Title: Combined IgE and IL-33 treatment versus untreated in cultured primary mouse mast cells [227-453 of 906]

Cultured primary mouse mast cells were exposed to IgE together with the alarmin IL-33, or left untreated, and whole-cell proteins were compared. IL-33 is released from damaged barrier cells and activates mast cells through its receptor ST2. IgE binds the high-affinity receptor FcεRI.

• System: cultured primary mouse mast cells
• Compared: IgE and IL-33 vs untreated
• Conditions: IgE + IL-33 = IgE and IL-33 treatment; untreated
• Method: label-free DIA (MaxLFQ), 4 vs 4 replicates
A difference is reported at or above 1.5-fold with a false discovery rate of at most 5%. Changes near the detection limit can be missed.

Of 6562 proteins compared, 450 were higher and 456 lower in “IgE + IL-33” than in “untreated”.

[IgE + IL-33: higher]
Myosin, light chain 12A, regulatory, non-sarcomeric (Myl12a): 2.1x, 4/4 agree, q=4e-05; Galectin-3 (Lgals3): 2.1x, 4/4 agree, q=0.0008; E3 ubiquitin-protein ligase HACE1 (Hace1): 2.1x, 4/4 agree, q=0.001; Activated RNA polymerase II transcriptional coactivator p15 (Sub1): 2.1x, 4/4 agree, q=1e-05; Deoxyhypusine synthase (Dhps): 2.1x, 4/4 agree, q=0.02; RILP-like protein 2 (Rilpl2): 2.1x, 4/4 agree, q=0.0001; Splicing factor 3B subunit 5 (Sf3b5): 2.1x, 4/4 agree, q=0.0002; Cytochrome c, somatic (Cycs): 2.1x, 4/4 agree, q=0.001; Small acidic protein (Smap): 2x, 4/4 agree, q=0.0003; Large ribosomal subunit protein eL33 (Rpl35a): 2x, 4/4 agree, q=0.0006; Astrocytic phosphoprotein PEA-15 (Pea15): 2x, 4/4 agree, q=0.0002.
Macrosialin (Cd68): 2x, 4/4 agree, q=0.0001; Transmembrane protein 11, mitochondrial (Tmem11): 2x, 4/4 agree, q=0.005; ATP synthase F1 subunit epsilon (Atpif1): 2x, 4/4 agree, q=0.0002; Proline-serine-threonine phosphatase-interacting protein 1 (Pstpip1): 2x, 4/4 agree, q=7e-06; MICOS complex subunit MIC13 (Micos13): 2x, 4/4 agree, q=0.0001; Cathepsin D (Ctsd): 2x, 4/4 agree, q=6e-05; Mast cell protease 2 (Mcpt2): 2x, 4/4 agree, q=9e-05; Heterogeneous nuclear ribonucleoprotein D-like (Hnrnpdl): 2x, 4/4 agree, q=0.0004; Large ribosomal subunit protein uL14 (Rpl23): 2x, 4/4 agree, q=6e-05; Ubiquitin-associated and SH3 domain-containing protein A (Ubash3a): 2x, 2/2 agree, q=0.01; Stathmin-2 (Stmn2): 2x, 4/4 agree, q=0.0003.
Coiled-coil domain-containing protein 28B (Ccdc28b): 2x, 4/4 agree, q=2e-05; Neutrophil cytosol factor 2 (Ncf2): 2x, 4/4 agree, q=4e-05; Leucine-rich repeat-containing protein 59 (Lrrc59): 2x, 4/4 agree, q=0.0005; Probable U3 small nucleolar RNA-associated protein 11 (Utp11): 2x, 4/4 agree, q=0.005; RNA-binding motif, single-stranded-interacting protein 1 (Rbms1): 2x, 4/4 agree, q=0.0001; StAR-related lipid transfer protein 4 (Stard4): 2x, 4/4 agree, q=0.002; Sorting nexin-12 (Snx12): 1.9x, 4/4 agree, q=0.0006; Multivesicular body subunit 12A (Mvb12a): 1.9x, 4/4 agree, q=8e-05; Transmembrane protein 154 (Tmem154): 1.9x, 4/4 agree, q=5e-05; Glutamine synthetase (Glul): 1.9x, 4/4 agree, q=0.0002; Adapter Sh3bgrl (Sh3bgrl): 1.9x, 4/4 agree, q=0.002.
Small ribosomal subunit protein uS19 (Rps15): 1.9x, 4/4 agree, q=2e-05; Chromobox protein homolog 3 (Cbx3): 1.9x, 4/4 agree, q=0.0001; Coronin-1A (Coro1a): 1.9x, 4/4 agree, q=7e-05; L-lactate dehydrogenase B chain (Ldhb): 1.9x, 4/4 agree, q=0.04; V-type proton ATPase subunit G 1 (Atp6v1g1): 1.9x, 4/4 agree, q=3e-05; High affinity cAMP-specific and IBMX-insensitive 3',5'-cyclic phosphodiesterase 8A (Pde8a): 1.9x, 4/4 agree, q=0.001; Glutamyl-tRNA(Gln) amidotransferase subunit B, mitochondrial (Gatb): 1.9x, 3/3 agree, q=0.001; WD repeat-containing protein 1 (Wdr1): 1.9x, 4/4 agree, q=0.0001; Arachidonate 5-lipoxygenase-activating protein (Alox5ap): 1.9x, 4/4 agree, q=0.001; Vacuolar protein sorting-associated protein 8 homolog (Vps8): 1.9x, 4/4 agree, q=0.0004; Cathepsin Z (Ctsz): 1.9x, 4/4 agree, q=0.0008.
Thiosulfate sulfurtransferase/rhodanese-like domain-containing protein 3 (Tstd3): 1.9x, 4/4 agree, q=0.004; UBX domain-containing protein 2B (Ubxn2b): 1.9x, 4/4 agree, q=0.0002; THAP domain-containing protein 11 (Thap11): 1.9x, 4/4 agree, q=0.0006; Large ribosomal subunit protein eL27 (Rpl27): 1.9x, 4/4 agree, q=0.001; Tryptophan 5-hydroxylase 1 (Tph1): 1.9x, 4/4 agree, q=2e-05; Prefoldin subunit 1 (Pfdn1): 1.9x, 4/4 agree, q=5e-05; Transcription factor Gibbin (Ahdc1): 1.9x, 4/4 agree, q=0.0003; Ubiquitin thioesterase otulin (Otulin): 1.9x, 4/4 agree, q=7e-06; Non-selective voltage-gated ion channel VDAC2 (Vdac2): 1.9x, 4/4 agree, q=0.0001; Epoxide hydrolase 1 (Ephx1): 1.9x, 4/4 agree, q=0.0004; Peptidyl-prolyl cis-trans isomerase A (Ppia): 1.9x, 4/4 agree, q=0.0004.
Chitobiosyldiphosphodolichol beta-mannosyltransferase (Alg1): 1.9x, 4/4 agree, q=0.01; Kunitz-type protease inhibitor 1 (Spint1): 1.9x, 4/4 agree, q=0.003; Src kinase-associated phosphoprotein 2 (Skap2): 1.9x, 4/4 agree, q=0.0001; Purkinje cell protein 4-like protein 1 (Pcp4l1): 1.8x, 4/4 agree, q=0.001; Transgelin-2 (Tagln2): 1.8x, 4/4 agree, q=0.0002; Serpin B6 (Serpinb6): 1.8x, 4/4 agree, q=4e-05; Tumor necrosis factor ligand superfamily member 8 (Tnfsf8): 1.8x, 4/4 agree, q=0.02; Protein S100-A13 (S100a13): 1.8x, 4/4 agree, q=0.0005; PITH domain-containing protein 1 (Pithd1): 1.8x, 4/4 agree, q=0.03; Heterogeneous nuclear ribonucleoprotein H2 (Hnrnph2): 1.8x, 4/4 agree, q=0.003; Small ribosomal subunit protein uS10 (Rps20): 1.8x, 4/4 agree, q=0.0003.
Chromodomain-helicase-DNA-binding protein 9 (Chd9): 1.8x, 4/4 agree, q=0.006; Alpha-galactosidase A (Gla): 1.8x, 4/4 agree, q=0.0008; Abl interactor 1 (Abi1): 1.8x, 4/4 agree, q=4e-05; NADH dehydrogenase [ubiquinone] 1 alpha subcomplex subunit 3 (Ndufa3): 1.8x, 4/4 agree, q=0.008; Alpha-1,3/1,6-mannosyltransferase ALG2 (Alg2): 1.8x, 4/4 agree, q=0.003; Enhancer of rudimentary homolog (Erh): 1.8x, 4/4 agree, q=0.0006; UBX domain-containing protein 2A (Ubxn2a): 1.8x, 4/4 agree, q=0.03; Sorting nexin-3 (Snx3): 1.8x, 4/4 agree, q=0.0004; Large ribosomal subunit protein uL24 (Rpl26): 1.8x, 4/4 agree, q=4e-05; Serine/threonine-protein kinase Nek7 (Nek7): 1.8x, 4/4 agree, q=6e-06; PDZ and LIM domain protein 7 (Pdlim7): 1.8x, 4/4 agree, q=3e-05.
Myosin regulatory light chain 10 (Myl10): 1.8x, 4/4 agree, q=0.0009; Acyl-coenzyme A thioesterase 13 (Acot13): 1.8x, 4/4 agree, q=0.0005; GTPase KRas (Kras): 1.8x, 4/4 agree, q=0.0001; Translationally-controlled tumor protein (Tpt1): 1.8x, 4/4 agree, q=0.0006; F-box only protein 6 (Fbxo6): 1.8x, 4/4 agree, q=0.0002; Adapter molecule crk (Crk): 1.8x, 4/4 agree, q=0.0003; Aldo-keto reductase family 1 member A1 (Akr1a1): 1.8x, 4/4 agree, q=5e-05; Ubiquitin-fold modifier 1 (Ufm1): 1.8x, 4/4 agree, q=0.0008; Zinc finger protein 410 (Znf410): 1.8x, 2/2 agree, q=0.01; PDZ and LIM domain protein 2 (Pdlim2): 1.8x, 4/4 agree, q=5e-05; Lysosomal acid lipase/cholesteryl ester hydrolase (Lipa): 1.8x, 4/4 agree, q=0.001.
Mitochondrial fission regulator 1 (Mtfr1): 1.8x, 4/4 agree, q=0.001; Macrophage-capping protein (Capg): 1.8x, 4/4 agree, q=7e-05; Protein S100-A4 (S100a4): 1.8x, 4/4 agree, q=0.0006; Transmembrane 6 superfamily member 1 (Tm6sf1): 1.8x, 4/4 agree, q=0.0005; MICOS complex subunit Mic19 (Chchd3): 1.8x, 4/4 agree, q=0.0002; Transcription factor SPT20 homolog (Supt20h): 1.8x, 4/4 agree, q=0.004; Protein MIX23 (Mix23): 1.8x, 4/4 agree, q=9e-05; Mitochondrial import inner membrane translocase subunit Tim8 A (Timm8a1): 1.8x, 4/4 agree, q=0.0006; Thioredoxin reductase 1, cytoplasmic (Txnrd1): 1.8x, 4/4 agree, q=0.0003; Small ribosomal subunit protein eS10 (Rps10): 1.8x, 4/4 agree, q=0.0005; Large ribosomal subunit protein eL24 (Rpl24): 1.8x, 4/4 agree, q=0.001.
TNF receptor-associated factor 2 (Traf2): 1.8x, 4/4 agree, q=0.001; Neutrophil cytosol factor 1 (Ncf1): 1.8x, 4/4 agree, q=0.0004; 5'(3')-deoxyribonucleotidase, cytosolic type (Nt5c): 1.8x, 4/4 agree, q=0.002; Large ribosomal subunit protein eL22 (Rpl22): 1.8x, 4/4 agree, q=0.0005; Cytochrome b-c1 complex subunit 7 (Uqcrb): 1.8x, 4/4 agree, q=0.0005; FYN-binding protein 1 (Fyb1): 1.8x, 4/4 agree, q=4e-05; NADH dehydrogenase [ubiquinone] iron-sulfur protein 6, mitochondrial (Ndufs6): 1.8x, 4/4 agree, q=7e-05; Mitochondrial carrier homolog 2 (Mtch2): 1.8x, 4/4 agree, q=0.001; Nuclear cap-binding protein subunit 2 (Ncbp2): 1.8x, 4/4 agree, q=0.002; Clathrin light chain A (Clta): 1.7x, 4/4 agree, q=0.001; Tumor necrosis factor alpha-induced protein 3 (Tnfaip3): 1.7x, 4/4 agree, q=7e-06.
Large ribosomal subunit protein eL21 (Rpl21): 1.7x, 4/4 agree, q=0.0008; Small ribosomal subunit protein uS9 (Rps16): 1.7x, 4/4 agree, q=5e-05; Leukocyte elastase inhibitor A (Serpinb1a): 1.7x, 4/4 agree, q=0.002.

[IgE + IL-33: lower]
Dystrophin (Dmd): 2x, 3/3 agree, q=0.02; Rieske domain-containing protein (Rfesd): 2x, 3/3 agree, q=0.008; Peroxisomal N(1)-acetyl-spermine/spermidine oxidase (Paox): 2x, 4/4 agree, q=0.002; Histone H2A type 2-B (H2ac21): 2x, 4/4 agree, q=0.002; Gem-associated protein 8 (Gemin8): 2x, 4/4 agree, q=0.0002; Lactadherin (Mfge8): 2x, 4/4 agree, q=6e-05; Guanine nucleotide-binding protein G(I)/G(S)/G(O) subunit gamma-12 (Gng12): 2x, 4/4 agree, q=0.004; Scavenger receptor class B member 1 (Scarb1): 2x, 4/4 agree, q=6e-06; Chromosome-associated kinesin KIF4 (Kif4): 2x, 4/4 agree, q=0.001; Nucleosome assembly protein 1-like 5 (Nap1l5): 2x, 4/4 agree, q=0.0002; Neugrin (Ngrn): 2x, 4/4 agree, q=0.0007; Ankyrin repeat and SAM domain-containing protein 3 (Anks3): 2x, 3/3 agree, q=0.005; Histone RNA hairpin-binding protein (Slbp): 2x, 4/4 agree, q=0.002; SKA complex subunit 3 (Ska3): 2x, 4/4 agree, q=0.003; Transferrin receptor protein 1 (Tfrc): 2x, 4/4 agree, q=5e-05; Mothers against decapentaplegic homolog 1 (Smad1): 2x, 4/4 agree, q=7e-06; Multiple epidermal growth factor-like domains protein 9 (Megf9): 2x, 4/4 agree, q=0.0005; Probable ATP-dependent RNA helicase DHX40 (Dhx40): 2x, 3/3 agree, q=0.009; TBC1 domain family member 8 (Tbc1d8): 1.9x, 4/4 agree, q=0.006; Neural cell adhesion molecule 1 (Ncam1): 1.9x, 4/4 agree, q=6e-05; Zinc finger protein 652 (Znf652): 1.9x, 4/4 agree, q=0.003.
Protein TASOR 2 (Tasor2): 1.9x, 4/4 agree, q=0.0009; Sorting nexin-32 (Snx32): 1.9x, 4/4 agree, q=0.0002; B-cell scaffold protein with ankyrin repeats (Bank1): 1.9x, 4/4 agree, q=0.0007; Putative nucleotidyltransferase MAB21L1 (Mab21l1): 1.9x, 4/4 agree, q=0.0005; Large ribosomal subunit protein uL2m (Mrpl2): 1.9x, 4/4 agree, q=0.001; Nucleoplasmin-3 (Npm3): 1.9x, 4/4 agree, q=0.0004; General transcription factor IIH subunit 2 (Gtf2h2): 1.9x, 4/4 agree, q=0.008; Fibrillin-1 (Fbn1): 1.9x, 4/4 agree, q=0.0001; E3 ubiquitin-protein ligase RNF167 (Rnf167): 1.9x, 4/4 agree, q=4e-05; Uncharacterized protein FAM241A (Fam241a): 1.9x, 4/4 agree, q=0.0003; Protein CLEC16A (Clec16a): 1.9x, 4/4 agree, q=0.006; Nicotinamide/nicotinic acid mononucleotide adenylyltransferase 3 (Nmnat3): 1.9x, 3/3 agree, q=0.003; ATP-dependent RNA helicase DDX51 (Ddx51): 1.9x, 4/4 agree, q=0.008; HEAT repeat-containing protein 5A (Heatr5a): 1.9x, 4/4 agree, q=0.002; PWWP domain-containing protein 2A (Pwwp2a): 1.9x, 4/4 agree, q=6e-05; Large ribosomal subunit protein P1 (Rplp1): 1.9x, 4/4 agree, q=0.0007; Aryl hydrocarbon receptor nuclear translocator (Arnt): 1.9x, 4/4 agree, q=0.0001; Retroelement silencing factor 1 (Resf1): 1.9x, 4/4 agree, q=0.002; Solute carrier family 35 member C2 (Slc35c2): 1.9x, 4/4 agree, q=0.004; SPT3, SAGA and STAGA complex component (Supt3): 1.9x, 4/4 agree, q=0.003; Kinesin-like protein KIF15 (Kif15): 1.9x, 4/4 agree, q=0.001.
E3 ubiquitin-protein ligase Hakai (Cbll1): 1.9x, 4/4 agree, q=0.0004; Chromosome transmission fidelity protein 18 homolog (Chtf18): 1.9x, 4/4 agree, q=0.001; Transcription initiation factor TFIID subunit 5 (Taf5): 1.9x, 4/4 agree, q=0.002; Paired amphipathic helix protein Sin3b (Sin3b): 1.9x, 4/4 agree, q=3e-05; Lymphokine-activated killer T-cell-originated protein kinase (Pbk): 1.9x, 4/4 agree, q=0.0002; Nuclear autoantigenic sperm protein (Nasp): 1.9x, 4/4 agree, q=0.0001; Mitotic checkpoint serine/threonine-protein kinase BUB1 beta (Bub1b): 1.9x, 4/4 agree, q=0.001; Probable cysteine--tRNA ligase, mitochondrial (Cars2): 1.9x, 4/4 agree, q=0.0008; Chromatin assembly factor 1 subunit B (Chaf1b): 1.9x, 4/4 agree, q=0.004; Protein DENND6A (Dennd6a): 1.9x, 4/4 agree, q=6e-05; Uridine-cytidine kinase 2 (Uck2): 1.9x, 4/4 agree, q=0.03; Signal recognition particle 9 kDa protein (Srp9): 1.9x, 4/4 agree, q=7e-05; GTP-binding protein 2 (Gtpbp2): 1.9x, 4/4 agree, q=0.007; Small ribosomal subunit protein uS5m (Mrps5): 1.8x, 4/4 agree, q=0.001; Kit ligand (Kitlg): 1.8x, 4/4 agree, q=4e-05; Tyrosyl-DNA phosphodiesterase 2 (Tdp2): 1.8x, 4/4 agree, q=0.0009; Tumor necrosis factor alpha-induced protein 8-like protein 2 (Tnfaip8l2): 1.8x, 4/4 agree, q=0.0002; Transcription factor 12 (Tcf12): 1.8x, 4/4 agree, q=0.0003; Citron Rho-interacting kinase (Cit): 1.8x, 4/4 agree, q=0.004; Frizzled-7 (Fzd7): 1.8x, 4/4 agree, q=0.0001; Golgi membrane protein 1 (Golm1): 1.8x, 4/4 agree, q=5e-05.
Microtubule-associated protein 1A (Map1a): 1.8x, 4/4 agree, q=0.0006; Solute carrier family 2, facilitated glucose transporter member 8 (Slc2a8): 1.8x, 3/3 agree, q=0.02; Treslin (Ticrr): 1.8x, 4/4 agree, q=0.0001; Secernin-2 (Scrn2): 1.8x, 4/4 agree, q=0.003; DNA excision repair protein ERCC-6-like (Ercc6l): 1.8x, 4/4 agree, q=0.002; Kinesin-like protein KIF11 (Kif11): 1.8x, 4/4 agree, q=0.0007; PHD finger protein 12 (Phf12): 1.8x, 4/4 agree, q=0.006; Small subunit processome component 20 homolog (Utp20): 1.8x, 4/4 agree, q=0.004; Zinc fingers and homeoboxes protein 3 (Zhx3): 1.8x, 4/4 agree, q=0.002; NF-kappa-B inhibitor beta (Nfkbib): 1.8x, 4/4 agree, q=1e-05; Vesicle-associated membrane protein 5 (Vamp5): 1.8x, 4/4 agree, q=0.0002; Activator of basal transcription 1 (Abt1): 1.8x, 4/4 agree, q=0.04; Desmoplakin (Dsp): 1.8x, 4/4 agree, q=0.0006; Zinc fingers and homeoboxes protein 1 (Zhx1): 1.8x, 4/4 agree, q=0.0003; Endothelin-converting enzyme 1 (Ece1): 1.8x, 4/4 agree, q=0.0004; Kinetochore-associated protein DSN1 homolog (Dsn1): 1.8x, 4/4 agree, q=0.004; Kinesin-like protein KIF20B (Kif20b): 1.8x, 4/4 agree, q=0.0007; DEP domain-containing protein 7 (Depdc7): 1.8x, 4/4 agree, q=0.001; Carnosine N-methyltransferase (Carnmt1): 1.8x, 4/4 agree, q=7e-06; Amidophosphoribosyltransferase (Ppat): 1.8x, 4/4 agree, q=0.0002; Platelet glycoprotein Ib alpha chain (Gp1ba): 1.8x, 4/4 agree, q=7e-05.
Pentatricopeptide repeat-containing protein 1, mitochondrial (Ptcd1): 1.8x, 4/4 agree, q=0.007; Y-box-binding protein 3 (Ybx3): 1.8x, 4/4 agree, q=7e-05; Lysine-specific demethylase 3A (Kdm3a): 1.8x, 4/4 agree, q=0.0001; Protein ECT2 (Ect2): 1.8x, 4/4 agree, q=0.004; Myosin light chain 4 (Myl4): 1.8x, 4/4 agree, q=0.0001; Condensin complex subunit 2 (Ncaph): 1.8x, 4/4 agree, q=0.0003; 5'-nucleotidase domain-containing 2 (Nt5dc2): 1.8x, 4/4 agree, q=8e-05; Transient receptor potential cation channel subfamily M member 7 (Trpm7): 1.8x, 4/4 agree, q=0.001; FERM domain-containing protein 4A (Frmd4a): 1.8x, 4/4 agree, q=1e-05; Nondiscriminating glutamyl-tRNA synthetase EARS2, mitochondrial (Ears2): 1.8x, 3/3 agree, q=0.002; Nucleoside diphosphate kinase B (Nme2): 1.8x, 4/4 agree, q=7e-05; Tyrosine-protein kinase Fes/Fps (Fes): 1.8x, 4/4 agree, q=0.0006; P-selectin glycoprotein ligand 1 (Selplg): 1.8x, 4/4 agree, q=0.0009; Polyamine-modulated factor 1 (Pmf1): 1.8x, 4/4 agree, q=0.0004; RNA exonuclease 1 homolog (Rexo1): 1.8x, 4/4 agree, q=0.0005; High mobility group nucleosome-binding domain-containing protein 5 (Hmgn5): 1.8x, 4/4 agree, q=0.0002; Phosphoprotein associated with glycosphingolipid-enriched microdomains 1 (Pag1): 1.8x, 4/4 agree, q=6e-06; Sphingosine 1-phosphate receptor 2 (S1pr2): 1.8x, 3/3 agree, q=0.02; Probable inactive tRNA-specific adenosine deaminase-like protein 3 (Adat3): 1.8x, 4/4 agree, q=0.001; FERM and PDZ domain-containing protein 1 (Frmpd1): 1.8x, 4/4 agree, q=0.0002; RIKEN cDNA 1700017B05 gene (1700017B05Rik): 1.8x, 4/4 agree, q=0.0004.
Protein regulator of cytokinesis 1 (Prc1): 1.8x, 4/4 agree, q=0.0003; Histidine--tRNA ligase, mitochondrial (Hars2): 1.8x, 4/4 agree, q=0.0009; Tyrosyl-DNA phosphodiesterase 1 (Tdp1): 1.8x, 4/4 agree, q=0.001; Tripartite motif-containing protein 16 (Trim16): 1.8x, 4/4 agree, q=0.005; tRNA wybutosine-synthesizing protein 5 (Tyw5): 1.8x, 4/4 agree, q=0.0004; Proton-transporting V-type ATPase complex assembly regulator TMEM9 (Tmem9): 1.8x, 4/4 agree, q=6e-05; Programmed cell death protein 7 (Pdcd7): 1.8x, 4/4 agree, q=0.0004; Centrosomal protein of 44 kDa (Cep44): 1.8x, 4/4 agree, q=0.0004; DNA polymerase epsilon catalytic subunit A (Pole): 1.8x, 4/4 agree, q=0.03.